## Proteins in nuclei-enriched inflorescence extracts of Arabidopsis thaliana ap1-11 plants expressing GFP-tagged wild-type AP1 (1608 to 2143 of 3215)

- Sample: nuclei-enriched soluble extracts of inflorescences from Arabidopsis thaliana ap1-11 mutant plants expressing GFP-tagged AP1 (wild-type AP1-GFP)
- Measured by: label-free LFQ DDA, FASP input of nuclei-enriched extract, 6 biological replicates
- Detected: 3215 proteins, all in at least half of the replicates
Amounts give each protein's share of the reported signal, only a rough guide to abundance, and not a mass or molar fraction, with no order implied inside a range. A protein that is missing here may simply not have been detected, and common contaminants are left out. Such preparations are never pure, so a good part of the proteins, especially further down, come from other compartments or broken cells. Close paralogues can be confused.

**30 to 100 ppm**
- ABCB25 – ABC transporter B family member 25, mitochondrial
- ABCG12 – ABC transporter G family member 12
- ABCG36 – ABC transporter G family member 36
- ABCG7 – ABC transporter G family member 7
- ABH1 – Nuclear cap-binding protein subunit 1
- ACA10 – Calcium-transporting ATPase 10, plasma membrane-type
- ACBP1 – Acyl-CoA-binding domain-containing protein 1
- ACLB-2 – ATP-citrate synthase beta chain protein 2
- ACO2 – Aconitate hydratase 2, mitochondrial
- ACX3 – Acyl-coenzyme A oxidase 3, peroxisomal
- ADS2 – Delta-9 acyl-lipid desaturase 2
- AGD3 – ADP-ribosylation factor GTPase-activating protein AGD3
- AGM1 – Arabinogalactan O-methyltransferase 1
- AGO5 – Protein argonaute 5
- AHL12 – AT-hook motif nuclear-localized protein 12
- AHL5 – AT-hook motif nuclear-localized protein 5
- AIR3 – Subtilisin-like protease SBT5.3
- ALDH22A1 – Aldehyde dehydrogenase 22A1
- ALDH5F1 – Succinate-semialdehyde dehydrogenase, mitochondrial
- ALDH6B2 – Methylmalonate-semialdehyde dehydrogenase [acylating], mitochondrial
- ALDH7B4 – Aldehyde dehydrogenase family 7 member B4
- ALG9 – Alpha-1,2-mannosyltransferase ALG9
- ALY1 – THO complex subunit 4A
- ANU7 – Embryo defective 2737
- AP3 – Floral homeotic protein APETALA 3
- APS1 – Glucose-1-phosphate adenylyltransferase small subunit, chloroplastic
- APUM1/APUM3 – Pumilio homolog 1
- ARA2 – Mevalonate/galactokinase family protein
- ARAC5/ARAC4 – Rac-like GTP-binding protein ARAC5
- ARC5 – Dynamin-like protein ARC5
- ARC6 – Protein ACCUMULATION AND REPLICATION OF CHLOROPLASTS 6, chloroplastic
- ARID5 – AT-rich interactive domain-containing protein 5
- ARL8B – ADP-ribosylation factor-like protein 8b
- ARP2 – Large ribosomal subunit protein uL3y
- ARP5 – Actin-related protein 5
- ARP9 – Actin-related protein 9
- ASIL1 – Trihelix transcription factor ASIL1
- ASP5 – Aspartate aminotransferase, chloroplastic
- ASPG1 – Protein ASPARTIC PROTEASE IN GUARD CELL 1
- AST1 – Homeodomain-like superfamily protein
- ASY2 – Meiosis-specific protein ASY2
- At1g01170 – At1g01170
- At1g01540 – Probable serine/threonine-protein kinase At1g01540
- At1g05910 – ATPase family AAA domain-containing protein At1g05910
- At1g07840 – AT1G07840 protein
- At1g08160 – Uncharacterized protein At1g08160
- At1g09900 – Pentatricopeptide repeat-containing protein At1g09900
- At1g10640 – Pectin lyase-like superfamily protein
- At1g12380 – DUF7963 domain-containing protein
- At1g14345 – NAD(P)-linked oxidoreductase superfamily protein
- At1g17620 – At1g17620/F11A6_23
- At1g18250 – Thaumatin-like protein
- At1g19110 – Inter-alpha-trypsin inhibitor heavy chain-like protein
- At1g20970 – Calponin-like domain protein
- At1g21900 – Transmembrane emp24 domain-containing protein p24delta5
- At1g22200 – Endoplasmic reticulum vesicle transporter protein
- At1g29030 – Apoptosis inhibitory protein 5 (API5)
- At1g30440 – BTB/POZ domain-containing protein At1g30440
- At1g30470 – SIT4 phosphatase-associated family protein
- At1g36050 – Endoplasmic reticulum vesicle transporter protein
- At1g55160 – WAS/WASL-interacting family protein
- At1g55890 – Small ribosomal subunit protein mS78 (rPPR3a)
- At1g60070 – AP-1 complex subunit gamma-2
- At1g63660 – GMP synthase [glutamine-hydrolyzing]
- At1g67350 – At1g67350
- At1g68400 – Probable leucine-rich repeat receptor-like protein kinase At1g68400
- At1g69070 – Nucleolar-like protein
- At1g75140 – Uncharacterized membrane protein At1g75140
- At1g75560 – DNA-binding protein
- At1g78210 – Alpha/beta-Hydrolases superfamily protein
- At1g78820 – EP1-like glycoprotein 1
- At2g01410 – NHL domain-containing protein
- At2g16460 – Coiled-coil 90B-like protein (DUF1640)
- At2g20060 – Large ribosomal subunit protein uL4m
- At2g22230 – 3-hydroxyacyl-[acyl-carrier-protein] dehydratase
- At2g24280 – Alpha/beta-Hydrolases superfamily protein
- At2g24420 – AT2G24420 protein
- At2g24440 – Expressed protein
- At2g34357 – ARM repeat superfamily protein
- At2g34750 – RNA polymerase I specific transcription initiation factor RRN3 protein
- At2g34970 – Translation initiation factor eIF2B subunit epsilon
- At2g37400 – At2g37400
- At2g43110 – At2g43110
- At2g45180 – At2g45180
- At3g01380 – GPI ethanolamine phosphate transferase 1
- At3g02420 – AT3g02420/F16B3_5
- At3g02760 – Histidine--tRNA ligase, cytoplasmic
- At3g04600 – Tryptophan--tRNA ligase, cytoplasmic
- At3g04930 – Probable transcription factor At3g04930
- At3g05070 – At3g05070
- At3g07030 – Alba DNA/RNA-binding protein
- At3g07140 – GPI transamidase component Gpi16 subunit family protein
- At3g07300 – Translation initiation factor eIF2B subunit beta
- At3g11320/At5g05820 – Probable sugar phosphate/phosphate translocator At3g11320
- At3g12170 – Chaperone DnaJ-domain superfamily protein
- At3g13560 – Glucan endo-1,3-beta-glucosidase 4
- At3g16200 – DNA-directed RNA polymerase subunit beta
- At3g17020 – AT3g17020/K14A17_14
- At3g18240 – AT3g18240
- At3g19340 – Aminopeptidase (DUF3754)
- At3g20670 – Probable histone H2A.2
- At3g21140 – Pyridoxamine 5'-phosphate oxidase family protein
- At3g24080 – KRR1 family protein
- At3g24255 – RNA-directed DNA polymerase (Reverse transcriptase)-related family protein
- At3g24490 – Alcohol dehydrogenase transcription factor Myb/SANT-like family protein
- At3g28780 – Transmembrane protein, putative (DUF1216)
- At3g49000 – DNA-directed RNA polymerase III subunit RPC3
- At3g52300 – ATP synthase subunit d, mitochondrial
- At3g52920 – Transcriptional activator (DUF662)
- At3g52990 – Pyruvate kinase
- At3g57890 – TBCC domain-containing protein 1
- At3g59480 – Probable fructokinase-4
- At3g62310 – Probable pre-mRNA-splicing factor ATP-dependent RNA helicase DEAH2
- At3g62400/At2g47380 – Cytochrome c oxidase subunit 5C-2
- At4g00585 – Transmembrane protein
- At4g04200 – Signal peptidase complex subunit 2
- At4g08520 – Coatomer subunit zeta-3
- At4g13780 – Methionine--tRNA ligase, cytoplasmic
- At4g17560 – Large ribosomal subunit protein bL19cz
- At4g18465 – Probable pre-mRNA-splicing factor ATP-dependent RNA helicase DEAH9
- At4g23620 – Ribosomal protein L25/Gln-tRNA synthetase, anti-codon-binding domain-containing protein
- At4g27120 – DDRGK domain-containing protein 1
- At4g27720 – Molybdate-anion transporter
- At4g31570 – Nucleoporin
- At4g32285 – Probable clathrin assembly protein At4g32285
- At4g32390 – Probable sugar phosphate/phosphate translocator At4g32390
- At4g38220 – Aminoacylase-1
- At4g40050 – Signal transducer, putative (DUF3550/UPF0682)
- At5g01750 – Protein LURP-one-related 15
- At5g02050 – At5g02050
- At5g06290 – 2-Cys peroxiredoxin BAS1-like, chloroplastic
- At5g06660 – Calcium load-activated calcium channel
- At5g07340 – Calnexin homolog 2
- At5g12940 – Leucine-rich repeat (LRR) family protein
- At5g16870 – peptidyl-tRNA hydrolase
- At5g16930 – AAA-type ATPase family protein
- At5g19130 – GPI transamidase component family protein / Gaa1-like family protein
- At5g19485 – Translation initiation factor eIF2B subunit gamma
- At5g19580 – Glyoxal oxidase-related protein
- At5g20655 – Vacuolar membrane protease
- At5g22020 – At5g22020
- At5g22100 – Probable RNA 3'-terminal phosphate cyclase-like protein
- At5g24490 – 30S ribosomal protein
- At5g27430 – Signal peptidase complex subunit 3B
- At5g42100 – Glucan endo-1,3-beta-glucosidase 10
- At5g42220 – AT5g42220/K5J14_2
- At5g46580 – Pentatricopeptide repeat-containing protein At5g46580, chloroplastic
- At5g47890 – NADH dehydrogenase [ubiquinone] 1 alpha subcomplex subunit 2
- At5g52410 – Oxidoreductase/transition metal ion-binding protein
- At5g64030 – Probable methyltransferase PMT26
- At5g66420 – AT5G66420 protein
- ATEH2 – Calcium-binding EF hand family protein
- ATJ6 – Chaperone protein dnaJ 6
- ATPD – ATP synthase subunit delta, chloroplastic
- ATS3A – Embryo-specific protein ATS3A
- ATSEC62 – Translocation protein SEC62
- AXR4 – Protein AUXIN RESPONSE 4
- B3GALT14/B3GALT13 – Probable beta-1,3-galactosyltransferase 14
- B3GALT8 – Probable beta-1,3-galactosyltransferase 8
- BAG1 – BAG family molecular chaperone regulator 8, chloroplastic
- BGAL1 – Beta-galactosidase 1
- BIG2 – Brefeldin A-inhibited guanine nucleotide-exchange protein 2
- BRM – ATP-dependent helicase BRM
- BSH – Chromatin structure-remodeling complex protein BSH
- BSK5 – Serine/threonine-protein kinase BSK5
- BTR1 – Protein BTR1
- BUB1 – Mitotic checkpoint serine/threonine-protein kinase BUB1
- CALS2 – Callose synthase 2
- CAMTA5 – Calmodulin-binding transcription activator 5
- CAND1 – Cullin-associated NEDD8-dissociated protein 1
- CAP1 – Cyclase-associated protein 1
- CB5LP – Cytochrome B5-like protein
- CBSCBSPB3 – CBS domain-containing protein CBSCBSPB3
- CCT6B – T-complex protein 1 subunit zeta 2
- CDS1 – Phosphatidate cytidylyltransferase 1
- ChlADR1 – NADPH-dependent aldehyde reductase 1, chloroplastic
- CHLG – Chlorophyll synthase, chloroplastic
- CHR4 – Protein CHROMATIN REMODELING 4
- CITRX – Thioredoxin-like protein CITRX, chloroplastic
- CKA4 – Casein kinase II subunit alpha-4, chloroplastic
- CLPB3 – Chaperone protein ClpB3, chloroplastic
- clpP1 – Chloroplastic ATP-dependent Clp protease proteolytic subunit 1
- CLPP5 – ATP-dependent Clp protease proteolytic subunit 5, chloroplastic
- COBL7 – COBRA-like protein 7
- COG3 – Conserved oligomeric Golgi complex subunit 3
- COG4 – Conserved oligomeric Golgi complex subunit 4
- COX5B-2 – Cytochrome c oxidase subunit 5b-2, mitochondrial
- CP29B – RNA-binding protein CP29B, chloroplastic
- CP33C – At4g09040
- CPN60B2 – Chaperonin 60 subunit beta 2, chloroplastic
- CPP1 – Protein CHAPERONE-LIKE PROTEIN OF POR1, chloroplastic
- CRRSP29/CRRSP54/CRRSP53/… – Cysteine-rich repeat secretory protein 29
- CSLG3 – Cellulose synthase-like protein G3
- CTN – Splicing factor Cactin
- CUL1 – Cullin-1
- CYP18-3 – Peptidyl-prolyl cis-trans isomerase CYP18-3
- CYP18-4 – Peptidyl-prolyl cis-trans isomerase CYP18-4
- CYP21-4 – Peptidyl-prolyl cis-trans isomerase CYP21-4
- CYP704B1 – Cytochrome P450 704B1
- CYP75B1 – Flavonoid 3'-monooxygenase
- CYP86A4 – Cytochrome P450 86A4
- CYP96A12 – AT4g39510/F23K16_140
- DAP1 – AT5g60160/f15l12_20
- DDR4 – DDT domain-containing protein DDR4
- DEGP1 – Protease Do-like 1, chloroplastic
- DEK2 – DEK domain-containing chromatin-associated protein 2
- DER1 – Derlin-1
- DGK5 – Diacylglycerol kinase 5
- DGK7 – Diacylglycerol kinase 7
- DJA6 – Chaperone protein dnaJ A6, chloroplastic
- DJA7 – Molecular chaperone Hsp40/DnaJ family protein
- DL3860C – Adenylyl cyclase
- DNK – At1g72040
- DTX35 – Protein DETOXIFICATION 35
- ECH – Golgi apparatus membrane protein-like protein ECHIDNA
- EIF(ISO)4G1 – Eukaryotic translation initiation factor isoform 4G-1
- EIF2A – Eukaryotic translation initiation factor 2 subunit alpha
- EIF5B1 – Eukaryotic translation initiation factor 5B
- EMB1796 – Pentatricopeptide repeat-containing protein At3g49240, mitochondrial
- EMB1865 – CRS1 / YhbY (CRM) domain-containing protein
- EMB2761 – Threonine--tRNA ligase, chloroplastic/mitochondrial 2
- ENAP1 – Trihelix transcription factor ENAP1
- ENO3 – Cytosolic enolase 3
- ENODL2 – Early nodulin-like protein 2
- ERECTA – LRR receptor-like serine/threonine-protein kinase ERECTA
- EXO70C2 – Exocyst complex component EXO70C2
- EXO84B – Exocyst complex component EXO84B
- F18L15.150
- F9K20.7
- FAB2 – Stearoyl-[acyl-carrier-protein] 9-desaturase 7, chloroplastic
- FAD3 – Acyl-lipid omega-3 desaturase (cytochrome b5), endoplasmic reticulum
- FAD7 – sn-2 acyl-lipid omega-3 desaturase (ferredoxin), chloroplastic
- FAX1 – Protein FATTY ACID EXPORT 1, chloroplastic
- FHA2 – FHA domain-containing protein FHA2
- FLA1 – Fasciclin-like arabinogalactan protein 1
- FLU – Protein FLUORESCENT IN BLUE LIGHT, chloroplastic
- FPS1 – Farnesyl pyrophosphate synthase 1, mitochondrial
- FSD3 – Superoxide dismutase [Fe] 3, chloroplastic
- FYPP3 – Phytochrome-associated serine/threonine-protein phosphatase 3
- G6PD1 – Glucose-6-phosphate 1-dehydrogenase 1, chloroplastic
- G6PD6 – Glucose-6-phosphate 1-dehydrogenase 6, cytoplasmic
- GAE3 – UDP-glucuronate 4-epimerase 3
- GAUT10 – Probable galacturonosyltransferase 10
- GAUT4 – Probable galacturonosyltransferase 4
- GAUT9 – Probable galacturonosyltransferase 9
- GC6 – Golgin candidate 6
- GCD1 – Small ribosomal subunit protein mS75
- GDPDL4 – Glycerophosphodiester phosphodiesterase GDPDL4
- GET3B – ATPase GET3B
- GFA2 – Chaperone protein dnaJ GFA2, mitochondrial
- GFL – 109 kDa U5 small nuclear ribonucleoprotein component GFL
- GLDH – L-galactono-1,4-lactone dehydrogenase, mitochondrial
- GLDP2 – Glycine dehydrogenase (decarboxylating) 2, mitochondrial
- GLN1-2 – Glutamine synthetase cytosolic isozyme 1-2
- GNTI – Alpha-1,3-mannosyl-glycoprotein 2-beta-N-acetylglucosaminyltransferase
- GPA1 – Guanine nucleotide-binding protein alpha-1 subunit
- GPAT8 – Probable glycerol-3-phosphate acyltransferase 8
- GPDHC1 – Glycerol-3-phosphate dehydrogenase [NAD(+)] GPDHC1, cytosolic
- GPI8 – Peptidase C13 family
- GPT1 – Glucose-6-phosphate/phosphate translocator 1, chloroplastic
- GRF7 – 14-3-3-like protein GF14 nu
- GRF9 – 14-3-3-like protein GF14 mu
- GRP14 – Glycine-rich protein
- GRV2 – DnaJ homolog subfamily C GRV2
- GSA2 – Glutamate-1-semialdehyde 2,1-aminomutase 2, chloroplastic
- GSTU17 – Glutathione S-transferase U17
- GWD3 – Phosphoglucan, water dikinase, chloroplastic
- GYRBC – DNA gyrase subunit B, chloroplastic
- HACL – 2-hydroxyacyl-CoA lyase
- HDT4 – Histone deacetylase HDT4
- HEME2 – Uroporphyrinogen decarboxylase 2, chloroplastic
- HIC/KCS14 – 3-ketoacyl-CoA synthase 13
- HMG1 – 3-hydroxy-3-methylglutaryl-coenzyme A reductase 1
- HOP1 – Hsp70-Hsp90 organizing protein 1
- HOS15 – WD40 repeat-containing protein HOS15
- HPAT1 – Hydroxyproline O-arabinosyltransferase 1
- HRF1 – HRF1 protein
- HSP70-15 – Heat shock 70 kDa protein 15
- HSP70-7 – Heat shock 70 kDa protein 7, chloroplastic
- HXK2 – Hexokinase-2
- IAR1 – IAA-alanine resistance protein 1
- IDH3 – Isocitrate dehydrogenase [NAD] regulatory subunit 3, mitochondrial
- ILP1 – Transcriptional repressor ILP1
- IMPA4 – Importin subunit alpha-4
- IPMS1 – 2-isopropylmalate synthase 1, chloroplastic
- IPUT1 – Inositol phosphorylceramide glucuronosyltransferase 1
- IQD2 – Protein IQ-DOMAIN 2
- IQD28 – Protein IQ-DOMAIN 28
- KAKU4 – Protein KAKU4
- KAT5 – 3-ketoacyl-CoA thiolase 5, peroxisomal
- KCS12 – 3-ketoacyl-CoA synthase 12
- KCS19 – 3-ketoacyl-CoA synthase 19
- KCS8 – 3-ketoacyl-CoA synthase 8
- KEG – E3 ubiquitin-protein ligase KEG
- KETCH1 – ARM repeat superfamily protein
- KIN14E – Kinesin-like protein KIN-14E
- KIN14J – Kinesin-like protein KIN-14J
- KINUA – Kinesin-like protein KIN-UA
- KNAT3 – Homeobox protein knotted-1-like 3
- LA1 – La protein 1
- LACS5 – Long chain acyl-CoA synthetase 5
- LFNR2 – Ferredoxin--NADP reductase, leaf isozyme 2, chloroplastic
- LHCA2 – Photosystem I chlorophyll a/b-binding protein 2, chloroplastic
- LIS – U4/U6 small nuclear ribonucleoprotein PRP4-like protein
- LPAT5 – Probable 1-acyl-sn-glycerol-3-phosphate acyltransferase 5
- LRR-RLK – Probable leucine-rich repeat receptor-like serine/threonine-protein kinase At3g14840
- LRX5 – Leucine-rich repeat extensin-like protein 5
- LUH – Transcriptional corepressor LEUNIG_HOMOLOG
- MAA3 – Probable helicase MAGATAMA 3
- MAH20.14 – Calcium-binding EF hand family protein
- MAJ23.90 – AT5g10730/MAJ23_90
- MAMYB – Transcription factor MAMYB
- MAS2 – AT4g02720/T10P11_1
- MBB18.19 – Translation initiation factor eIF2B subunit delta
- MBD9 – Methyl-CpG-binding domain-containing protein 9
- MCM6 – DNA replication licensing factor MCM6
- MDF20.11 – RNA-binding (RRM/RBD/RNP motifs) family protein
- MDN1 – Midasin
- MED14 – Mediator of RNA polymerase II transcription subunit 14
- MED16 – Mediator of RNA polymerase II transcription subunit 16
- MED24.18 – Thioredoxin family protein
- MGH6.2 – Ribosomal protein S5/Elongation factor G/III/V family protein
- MHF15.12 – Ribosome biogenesis protein NSA2 homolog
- MIP2 – MAG2-interacting protein 2
- MIRO2 – Mitochondrial Rho GTPase 2
- MNB8.13 – Large ribosomal subunit protein bL9c
- MNU2 – Emb|CAB71880.1
- MOR1 – Protein MOR1
- MPI7.7 – Microfibril-associated protein-like
- MQN23.20 – Transmembrane protein
- MRF3 – MA3 DOMAIN-CONTAINING TRANSLATION REGULATORY FACTOR 3
- MRS2-11 – Magnesium transporter MRS2-11, chloroplastic
- MSBP1 – Membrane steroid-binding protein 1
- MSI3 – WD-40 repeat-containing protein MSI3
- MTA – N(6)-adenosine-methyltransferase MT-A70-like
- MTP1 – Metal tolerance protein 1
- MTR4 – DExH-box ATP-dependent RNA helicase DExH9
- MUB3.19 – Ribosomal protein L18e/L15 superfamily protein
- MUF9.9 – Protein transport protein Sec61 subunit beta
- MYN8.5 – LOW protein: zinc finger CCCH domain protein
- NAD-ME2 – NAD-dependent malic enzyme 2, mitochondrial
- NAP1 – Protein NAP1
- NDB2 – External alternative NAD(P)H-ubiquinone oxidoreductase B2, mitochondrial
- NDC80 – Kinetochore protein NDC80 homolog
- NFD3 – Small ribosomal subunit protein uS11m
- NHL3 – NDR1/HIN1-like protein 3
- NIFS1 – Cysteine desulfurase, mitochondrial
- NIT3 – Nitrilase 3
- NKS1 – Ubiquitin-associated protein (DUF1068)
- NOC4 – Protein NUCLEOLAR COMPLEX ASSOCIATED 4
- NOP2B – 26S rRNA (cytosine-C(5))-methyltransferase NOP2B
- NOT9A – Cell differentiation, Rcd1-like protein
- NPF2.10 – Protein NRT1/ PTR FAMILY 2.10
- NPF6.4 – Protein NRT1/ PTR FAMILY 6.4
- NRAMP4 – Metal transporter Nramp4
- NRPB7 – DNA-directed RNA polymerase II subunit 7
- NRPC1 – DNA-directed RNA polymerase III subunit 1
- NSN1 – Guanine nucleotide-binding protein-like NSN1
- NTF2 – Nuclear transport factor 2
- NUP214 – Nuclear pore complex protein NUP214
- NUP93B – Nuclear pore complex protein NUP93B
- OASA1 – Cysteine synthase 1
- OEP6 – At3g63160
- OEP64 – Outer envelope protein 64, chloroplastic
- OFUT27 – O-fucosyltransferase 27
- OSCA1.2 – Hyperosmolality-gated Ca2+ permeable channel 1.2
- OXP1 – 5-oxoprolinase 1
- OXR5 – TLD-domain containing nucleolar protein
- PAB5 – Polyadenylate-binding protein 5
- PANK2 – Pantothenate kinase 2
- PAP26 – Bifunctional purple acid phosphatase 26
- PAT24 – Protein S-acyltransferase 24
- PATL4 – Patellin-4
- PATROL1 – Protein unc-13 homolog
- PCP2 – F6A14.6 protein
- PDAT1 – Phospholipid:diacylglycerol acyltransferase 1
- PDCB3 – PLASMODESMATA CALLOSE-BINDING PROTEIN 3
- PDIL5-3 – Protein disulfide-isomerase 5-3
- PEPR1 – Leucine-rich repeat receptor-like protein kinase PEPR1
- PER3 – Peroxidase 3
- PER72 – Peroxidase 72
- PGD3 – 6-phosphogluconate dehydrogenase, decarboxylating 3, chloroplastic
- PGIC – Glucose-6-phosphate isomerase, cytosolic
- PGM1 – 2,3-bisphosphoglycerate-independent phosphoglycerate mutase 1
- PHB4 – Prohibitin-4, mitochondrial
- PHT2-1 – Inorganic phosphate transporter 2-1, chloroplastic
- PICC – Early endosome antigen
- PIN3 – Auxin efflux carrier component 3
- PIR – Protein PIR
- PLAT1 – PLAT domain-containing protein 1
- PLGG1 – Plastidal glycolate/glycerate translocator 1, chloroplastic
- PLT5 – Polyol transporter 5
- PMDH1 – Malate dehydrogenase 1, peroxisomal
- PME48/PPME1 – Probable pectinesterase 48
- PNM1 – Small ribosomal subunit protein mL104 (rPPR9)
- PNSB1 – Photosynthetic NDH subunit of subcomplex B 1, chloroplastic
- PPK1 – non-specific serine/threonine protein kinase
- PRCE3 – Transmembrane protein
- PRP40B – Pre-mRNA-processing protein 40B
- PRS2 – Ribose-phosphate pyrophosphokinase 2, chloroplastic
- PRS4 – Ribose-phosphate pyrophosphokinase 4
- psaC – Photosystem I iron-sulfur center
- PSAE2 – Photosystem I reaction center subunit IV B, chloroplastic
- PSBO2 – Oxygen-evolving enhancer protein 1-2, chloroplastic
- PTAC7 – Protein PLASTID TRANSCRIPTIONALLY ACTIVE 7
- PTI11 – PTI1-like tyrosine-protein kinase 1
- PUX10 – Plant UBX domain-containing protein 10
- PVA13 – Vesicle-associated protein 1-3
- PVA21 – Vesicle-associated protein 2-1
- PXC1 – Leucine-rich repeat receptor-like protein kinase PXC1
- PYRD – Dihydroorotate dehydrogenase (quinone), mitochondrial
- PYRE-F – Uridine 5'-monophosphate synthase
- QUA2 – Probable pectin methyltransferase QUA2
- RABA2C – Ras-related protein RABA2c
- RABB1B – Ras-related protein RABB1b
- RABC1 – Ras-related protein RABC1
- RABG3F – Ras-related protein RABG3f
- RAPTOR1 – Regulatory-associated protein of TOR 1
- RBG7 – Glycine-rich RNA-binding protein 7
- RBM25 – RNA-binding motif protein 25
- RBOHD – Respiratory burst oxidase homolog protein D
- RBR1 – Retinoblastoma-related protein 1
- RDM3 – Protein RNA-directed DNA methylation 3
- RFC2 – Replication factor C subunit 2
- RH10 – DEAD-box ATP-dependent RNA helicase 10
- RH13 – DEAD-box ATP-dependent RNA helicase 13
- RH29 – Putative DEAD-box ATP-dependent RNA helicase 29
- RH30 – DEAD-box ATP-dependent RNA helicase 30
- RH32 – DEAD-box ATP-dependent RNA helicase 32
- RH5 – DEAD-box ATP-dependent RNA helicase 5
- RH52 – DEAD-box ATP-dependent RNA helicase 52
- RH57 – DEAD-box ATP-dependent RNA helicase 57
- RH9 – DEAD-box ATP-dependent RNA helicase 9, mitochondrial
- RLP29 – Receptor like protein 29
- RLT1 – Homeobox-DDT domain protein RLT1
- RLT2 – Homeobox-DDT domain protein RLT2
- RPL13D – Large ribosomal subunit protein eL13x
- RPL15 – Large ribosomal subunit protein uL15c
- RPL17A – Large ribosomal subunit protein uL22z
- RPL19B – Large ribosomal subunit protein eL19z
- RPL2-N – Large ribosomal subunit protein uL2mz, N-terminal part
- RPL24 – Large ribosomal subunit protein uL24c
- RPL24C – Probable ribosome biogenesis protein RLP24
- RPL28C – Large ribosomal subunit protein eL28y
- RPL34C – Large ribosomal subunit protein eL34x
- RPL3B – Large ribosomal subunit protein uL3m
- RPN3B – 26S proteasome non-ATPase regulatory subunit 3 homolog B
- RPN9B – 26S proteasome non-ATPase regulatory subunit 13 homolog B
- RPP2E – Large ribosomal subunit protein P2v
- RPS20B – Small ribosomal subunit protein uS10y
- RPS21C – Small ribosomal subunit protein eS21y
- RPS9C – Small ribosomal subunit protein uS4y
- RPS9M – Small ribosomal subunit protein uS9m
- RTNLB4 – Reticulon-like protein B4
- RTNLB5 – Reticulon-like protein B5
- RWA3 – Protein REDUCED WALL ACETYLATION 3
- RZ1C – Glycine-rich RNA-binding protein RZ1C
- SAM2 – S-adenosylmethionine synthase 2
- SAMC1 – S-adenosylmethionine carrier 1, chloroplastic/mitochondrial
- SBT1.7 – Subtilisin-like protease SBT1.7
- SBT4.14 – Subtilisin-like protease SBT4.14
- SC35 – Serine/arginine-rich splicing factor SC35
- SCL33 – Serine/arginine-rich SC35-like splicing factor SCL33
- SCPL46 – Serine carboxypeptidase-like 46
- SEC13B – Protein transport protein SEC13 homolog B
- SEC221 – 25.3 kDa vesicle transport protein SEC22-1
- SEC24B – Protein transport protein SEC24 B
- SES1 – Nucleophosmin
- SFGH – S-formylglutathione hydrolase
- SHM2 – Serine hydroxymethyltransferase 2, mitochondrial
- SIR – Assimilatory sulfite reductase (ferredoxin), chloroplastic
- SKD1 – Protein SUPPRESSOR OF K(+) TRANSPORT GROWTH DEFECT 1
- SKP1A – SKP1-like protein 1A
- SMC4 – Structural maintenance of chromosomes protein 4
- SMD1A – Small nuclear ribonucleoprotein SmD1a
- SMT1 – Cycloartenol-C-24-methyltransferase
- SPPA – Serine protease SPPA, chloroplastic
- SRFR1 – Suppressor of RPS4-RLD 1
- SRP14 – Signal recognition particle 14 kDa protein
- STR4 – Rhodanese-like domain-containing protein 4, chloroplastic
- SUC2 – Sucrose transport protein SUC2
- SUS6 – Sucrose synthase 6
- SUVH1 – Histone-lysine N-methyltransferase, H3 lysine-9 specific SUVH1
- SUVH3 – Histone-lysine N-methyltransferase, H3 lysine-9 specific SUVH3
- SVB – At1g56580/F25P12_18
- SWEET8 – Bidirectional sugar transporter SWEET8
- SWO1 – Protein SWOLLEN 1
- SYP51 – Syntaxin-51
- SYP61 – Syntaxin-61
- T20K14_220 – Eukaryotic translation initiation factor 3 subunit M
- T22E16.90 – glucan endo-1,3-beta-D-glucosidase
- T5N23_120 – Dentin sialophosphoprotein-like protein
- TBL39 – Protein trichome birefringence-like 39
- TBP2 – TATA-box-binding protein 2
- TGH – G patch domain-containing protein TGH
- THF1 – Protein THYLAKOID FORMATION 1, chloroplastic
- THI1 – Thiamine thiazole synthase, chloroplastic
- THO5B – THO complex subunit 5B
- TIC20-II – Protein TIC 20-II, chloroplastic
- TIM23-2 – Mitochondrial import inner membrane translocase subunit TIM23-2
- TIP2-1 – Aquaporin TIP2-1
- TML – At5g57460
- TOC120 – Translocase of chloroplast 120, chloroplastic
- TOM20-3 – Mitochondrial import receptor subunit TOM20-3
- TOM5 – Mitochondrial import receptor subunit TOM5 homolog
- TOP1B – DNA topoisomerase 1 beta
- TRX3 – Thioredoxin H3
- TS1 – Threonine synthase 1, chloroplastic
- TSA1 – TSK-associating protein 1
- TTM1 – Inorganic pyrophosphatase TTM1
- TWN2 – Valine--tRNA ligase, mitochondrial 1
- U2AF65A – Splicing factor U2af large subunit A
- UBP12 – Ubiquitin C-terminal hydrolase 12
- UGD4 – UDP-glucose 6-dehydrogenase 4
- UGT89C1 – Flavonol 7-O-rhamnosyltransferase
- UKL2 – Uridine/cytidine kinase UKL1, chloroplastic
- UPL6 – E3 ubiquitin-protein ligase UPL6
- UXS3 – UDP-glucuronic acid decarboxylase 3
- VCL1 – Protein VACUOLELESS1
- VIII-1/VIII-A – Myosin-1
- VIR – Protein virilizer homolog
- VLN2 – Villin-2
- VPS11 – Vacuolar protein-sorting-associated protein 11 homolog
- VPS35A – Vacuolar protein sorting-associated protein 35A
- VPS51 – Vacuolar protein sorting-associated protein 51 homolog
- VPS52 – Vacuolar protein sorting-associated protein 52 A
- VPS53 – Vacuolar protein sorting-associated protein 53 A
- WHY3 – Single-stranded DNA-binding protein WHY3, chloroplastic
- XI-2 – Myosin-6
- XPO1 – Protein EXPORTIN 1A
- XRN2 – 5'-3' exoribonuclease 2
- XTH4 – Xyloglucan endotransglucosylase/hydrolase protein 4
- XXT2 – Xyloglucan 6-xylosyltransferase 2
- YSL6 – Probable metal-nicotianamine transporter YSL6
- YSL7 – Probable metal-nicotianamine transporter YSL7
- ZHD5 – Zinc-finger homeodomain protein 5